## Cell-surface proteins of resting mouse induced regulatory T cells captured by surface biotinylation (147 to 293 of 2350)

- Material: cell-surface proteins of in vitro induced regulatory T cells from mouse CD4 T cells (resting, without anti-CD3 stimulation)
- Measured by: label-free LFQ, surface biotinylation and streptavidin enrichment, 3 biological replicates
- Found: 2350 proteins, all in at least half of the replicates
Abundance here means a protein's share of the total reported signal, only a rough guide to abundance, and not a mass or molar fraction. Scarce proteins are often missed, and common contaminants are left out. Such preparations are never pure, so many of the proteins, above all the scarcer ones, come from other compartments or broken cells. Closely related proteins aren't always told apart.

| gene name | protein id | protein name | amount (%) |
| --- | --- | --- | --- |
| Nptn | P97300 | Neuroplastin | 0.12 |
| Capg | P24452 | Macrophage-capping protein | 0.12 |
| Hnrnpl | Q8R081 | Heterogeneous nuclear ribonucleoprotein L | 0.12 |
| Flna | Q8BTM8 | Filamin-A | 0.12 |
| Nme2 | Q01768 | Nucleoside diphosphate kinase B | 0.12 |
| Ppia | P17742 | Peptidyl-prolyl cis-trans isomerase A | 0.12 |
| H1-5 | P43276 | Histone H1.5 | 0.12 |
| Atp5f1c | Q91VR2 | ATP synthase F(1) complex subunit gamma, mitochondrial | 0.11 |
| Vdac1 | Q60932 | Non-selective voltage-gated ion channel VDAC1 | 0.11 |
| Rpl22 | P67984 | Large ribosomal subunit protein eL22 | 0.11 |
| Adgre5 | Q9Z0M6 | Adhesion G protein-coupled receptor E5 | 0.11 |
| Phgdh | Q61753 | D-3-phosphoglycerate dehydrogenase | 0.11 |
| Hnrnpab | Q99020 | Heterogeneous nuclear ribonucleoprotein A/B | 0.11 |
| H1-4 | P43274 | Histone H1.4 | 0.11 |
| Pole | Q9WVF7 | DNA polymerase epsilon catalytic subunit A | 0.11 |
| Trac | P01849 | T-cell receptor alpha chain constant | 0.11 |
| Prdx2 | Q61171 | Peroxiredoxin-2 | 0.11 |
| Rpl6 | P47911 | Large ribosomal subunit protein eL6 | 0.11 |
| Pcbp1 | P60335 | Poly(rC)-binding protein 1 | 0.11 |
| Stt3b | Q3TDQ1 | Dolichyl-diphosphooligosaccharide--protein glycosyltransferase subunit STT3B | 0.11 |
| Cd40 | P27512 | Tumor necrosis factor receptor superfamily member 5 | 0.1 |
| Tcp1 | P11983 | T-complex protein 1 subunit alpha | 0.1 |
| Rhoa | Q9QUI0 | Transforming protein RhoA | 0.1 |
| Ywhah | P68510 | 14-3-3 protein eta | 0.1 |
| Ywhaz | P63101 | 14-3-3 protein zeta/delta | 0.1 |
| Tnfrsf18 | O35714 | Tumor necrosis factor receptor superfamily member 18 | 0.1 |
| Cd44 | P15379 | CD44 antigen | 0.1 |
| Ddx21 | Q9JIK5 | Nucleolar RNA helicase 2 | 0.099 |
| Phb1 | P67778 | Prohibitin 1 | 0.099 |
| Cd9 | P40240 | CD9 antigen | 0.098 |
| Rps16 | P14131 | Small ribosomal subunit protein uS9 | 0.098 |
| Lsp1 | P19973 | Lymphocyte-specific protein 1 | 0.097 |
| Tardbp | Q921F2 | TAR DNA-binding protein 43 | 0.097 |
| Cd101 | A8E0Y8 | Immunoglobulin superfamily member 2 | 0.097 |
| Tmpo | Q61029 | Lamina-associated polypeptide 2, isoforms beta/delta/epsilon/gamma | 0.096 |
| Hnrnpll | Q921F4 | Heterogeneous nuclear ribonucleoprotein L-like | 0.094 |
| Rpn1 | Q91YQ5 | Dolichyl-diphosphooligosaccharide--protein glycosyltransferase subunit 1 | 0.094 |
| Msn | P26041 | Moesin | 0.093 |
| Cse1l | Q9ERK4 | Exportin-2 | 0.093 |
| Emb | P21995 | Embigin | 0.093 |
| Rap1b | Q99JI6 | Ras-related protein Rap-1b | 0.093 |
| Gnb1 | P62874 | Guanine nucleotide-binding protein G(I)/G(S)/G(T) subunit beta-1 | 0.092 |
| Hnrnpm | Q9D0E1 | Heterogeneous nuclear ribonucleoprotein M | 0.09 |
| Sit1 | Q8C503 | Signaling threshold-regulating transmembrane adapter 1 | 0.09 |
| Actr3 | Q99JY9 | Actin-related protein 3 | 0.09 |
| Rpl13 | P47963 | Large ribosomal subunit protein eL13 | 0.09 |
| Eef1g | Q9D8N0 | Elongation factor 1-gamma | 0.089 |
| Mtco2 | P00405 | Cytochrome c oxidase subunit 2 | 0.089 |
| Impa1 | O55023 | Inositol monophosphatase 1 | 0.089 |
| Ppib | P24369 | Peptidyl-prolyl cis-trans isomerase B | 0.088 |
| Cd3d | P04235 | T-cell surface glycoprotein CD3 delta chain | 0.087 |
| Clic1 | Q9Z1Q5 | Chloride intracellular channel protein 1 | 0.086 |
| Anxa6 | P14824 | Annexin A6 | 0.086 |
| Slc16a3 | P57787 | Monocarboxylate transporter 4 | 0.085 |
| H1-1 | P43275 | Histone H1.1 | 0.085 |
| Cap1 | P40124 | Adenylyl cyclase-associated protein 1 | 0.084 |
| Ctcf | Q61164 | Transcriptional repressor CTCF | 0.084 |
| Lgals9 | O08573 | Galectin-9 | 0.083 |
| Ncl | P09405 | Nucleolin | 0.082 |
| Uqcrc1 | Q9CZ13 | Cytochrome b-c1 complex subunit 1, mitochondrial | 0.082 |
| Tuba4a | P68368 | Tubulin alpha-4A chain | 0.08 |
| Rpl21 | O09167 | Large ribosomal subunit protein eL21 | 0.08 |
| Glipr2 | Q9CYL5 | Golgi-associated plant pathogenesis-related protein 1 | 0.08 |
| Rab5c | P35278 | Ras-related protein Rab-5C | 0.08 |
| Cbx3 | P23198 | Chromobox protein homolog 3 | 0.078 |
| Mdh2 | P08249 | Malate dehydrogenase, mitochondrial | 0.078 |
| Son | Q9QX47 | Protein SON | 0.078 |
| Slc16a1 | P53986 | Monocarboxylate transporter 1 | 0.077 |
| Rps25 | P62852 | Small ribosomal subunit protein eS25 | 0.075 |
| Rps24 | P62849 | Small ribosomal subunit protein eS24 | 0.075 |
| Clint1 | Q99KN9 | Clathrin interactor 1 | 0.074 |
| Hsp90aa1 | P07901 | Heat shock protein HSP 90-alpha | 0.074 |
| Akap8 | Q9DBR0 | A-kinase anchor protein 8 | 0.073 |
| Canx | P35564 | Calnexin | 0.072 |
| Cd86 | P42082 | T-lymphocyte activation antigen CD86 | 0.072 |
| Dhx15 | O35286 | ATP-dependent RNA helicase DHX15 | 0.071 |
| Rps26 | P62855 | Small ribosomal subunit protein eS26 | 0.071 |
| Tkt | P40142 | Transketolase | 0.071 |
| Rpl23a | P62751 | Large ribosomal subunit protein uL23 | 0.071 |
| Arhgap45 | Q3TBD2 | Rho GTPase-activating protein 45 | 0.07 |
| Arpc2 | Q9CVB6 | Actin-related protein 2/3 complex subunit 2 | 0.07 |
| Uqcrc2 | Q9DB77 | Cytochrome b-c1 complex subunit 2, mitochondrial | 0.069 |
| Fus | P56959 | RNA-binding protein FUS | 0.069 |
| Cad | B2RQC6 | Multifunctional protein CAD | 0.068 |
| Vdac3 | Q60931 | Non-selective voltage-gated ion channel VDAC3 | 0.068 |
| Rpl10a | P53026 | Large ribosomal subunit protein uL1 | 0.068 |
| Elavl1 | P70372 | ELAV-like protein 1 | 0.068 |
| Phb2 | O35129 | Prohibitin-2 | 0.067 |
| Ap2m1 | P84091 | AP-2 complex subunit mu | 0.066 |
| Got2 | P05202 | Aspartate aminotransferase, mitochondrial | 0.066 |
| Rpl38 | Q9JJI8 | Large ribosomal subunit protein eL38 | 0.066 |
| Fbl | P35550 | rRNA 2'-O-methyltransferase fibrillarin | 0.066 |
| Capza2 | P47754 | F-actin-capping protein subunit alpha-2 | 0.066 |
| Syncrip | Q7TMK9 | Heterogeneous nuclear ribonucleoprotein Q | 0.065 |
| Rpl26 | P61255 | Large ribosomal subunit protein uL24 | 0.064 |
| Rps12 | P63323 | Small ribosomal subunit protein eS12 | 0.064 |
| Cd3g | P11942 | T-cell surface glycoprotein CD3 gamma chain | 0.064 |
| Ppm1g | Q61074 | Protein phosphatase 1G | 0.063 |
| Arf3/Arf1/Arf2 | P61205 | ADP-ribosylation factor 3 | 0.063 |
| Rplp0 | P14869 | Large ribosomal subunit protein uL10 | 0.063 |
| Ly9 | Q01965 | T-lymphocyte surface antigen Ly-9 | 0.063 |
| Rbbp7 | Q60973 | Histone-binding protein RBBP7 | 0.063 |
| Rpl36a | P83882 | Large ribosomal subunit protein eL42 | 0.062 |
| Hprt1 | P00493 | Hypoxanthine-guanine phosphoribosyltransferase | 0.062 |
| Hsd17b10 | O08756 | 3-hydroxyacyl-CoA dehydrogenase type-2 | 0.062 |
| Aldoa | P05064 | Fructose-bisphosphate aldolase A | 0.062 |
| Eif5a/Eif5a2 | P63242 | Eukaryotic translation initiation factor 5A-1 | 0.062 |
| Glud1 | P26443 | Glutamate dehydrogenase 1, mitochondrial | 0.062 |
| Mndal | D0QMC3 | Myeloid cell nuclear differentiation antigen-like protein | 0.062 |
| Parp1 | P11103 | Poly [ADP-ribose] polymerase 1 | 0.061 |
| Rpn2 | Q9DBG6 | Dolichyl-diphosphooligosaccharide--protein glycosyltransferase subunit 2 | 0.061 |
| Pdcd4 | Q61823 | Programmed cell death protein 4 | 0.061 |
| Cdk2 | P97377 | Cyclin-dependent kinase 2 | 0.061 |
| Hspa9 | P38647 | Stress-70 protein, mitochondrial | 0.061 |
| Fxyd5 | P97808 | FXYD domain-containing ion transport regulator 5 | 0.06 |
| Wdr1 | O88342 | WD repeat-containing protein 1 | 0.06 |
| Rrp1b | Q91YK2 | Ribosomal RNA processing protein 1 homolog B | 0.06 |
| Fmnl1 | Q9JL26 | Formin-like protein 1 | 0.06 |
| Numa1 | E9Q7G0 | Nuclear mitotic apparatus protein 1 | 0.06 |
| Ahcy | P50247 | Adenosylhomocysteinase | 0.06 |
| Tuba1a/Tuba3a | P68369 | Tubulin alpha-1A chain | 0.06 |
| Mccc1 | Q99MR8 | Methylcrotonoyl-CoA carboxylase subunit alpha, mitochondrial | 0.059 |
| Cndp2 | Q9D1A2 | Cytosolic non-specific dipeptidase | 0.059 |
| Srsf3 | P84104 | Serine/arginine-rich splicing factor 3 | 0.059 |
| Rplp2 | P99027 | Large ribosomal subunit protein P2 | 0.059 |
| Gpx4 | O70325 | Phospholipid hydroperoxide glutathione peroxidase GPX4 | 0.059 |
| Cyb5a | P56395 | Cytochrome b5 | 0.059 |
| Adpgk | Q8VDL4 | ADP-dependent glucokinase | 0.057 |
| Ddx3x/D1Pas1 | Q62167 | ATP-dependent RNA helicase DDX3X | 0.056 |
| Pfn1 | P62962 | Profilin-1 | 0.056 |
| Rsl1d1 | Q8BVY0 | Ribosomal L1 domain-containing protein 1 | 0.056 |
| Evi2b | Q8VD58 | Protein EVI2B | 0.056 |
| Cnn2 | Q08093 | Calponin-2 | 0.055 |
| Rps28 | P62858 | Small ribosomal subunit protein eS28 | 0.055 |
| Itga4 | Q00651 | Integrin alpha-4 | 0.055 |
| Mat2a | Q3THS6 | S-adenosylmethionine synthase isoform type-2 | 0.055 |
| Snrpd3 | P62320 | Small nuclear ribonucleoprotein Sm D3 | 0.055 |
| Lyar | Q08288 | Cell growth-regulating nucleolar protein | 0.055 |
| Rpl28 | P41105 | Large ribosomal subunit protein eL28 | 0.055 |
| Tfrc | Q62351 | Transferrin receptor protein 1 | 0.055 |
| Ppp2r2a | Q6P1F6 | Serine/threonine-protein phosphatase 2A 55 kDa regulatory subunit B alpha isoform | 0.054 |
| Atp2a2 | O55143 | Sarcoplasmic/endoplasmic reticulum calcium ATPase 2 | 0.054 |
| Khdrbs1 | Q60749 | KH domain-containing, RNA-binding, signal transduction-associated protein 1 | 0.054 |
| Rhog | P84096 | Rho-related GTP-binding protein RhoG | 0.054 |
| Icam1 | P13597 | Intercellular adhesion molecule 1 | 0.054 |
| Rpl34 | Q9D1R9 | Large ribosomal subunit protein eL34 | 0.053 |
| Adam10 | O35598 | Disintegrin and metalloproteinase domain-containing protein 10 | 0.053 |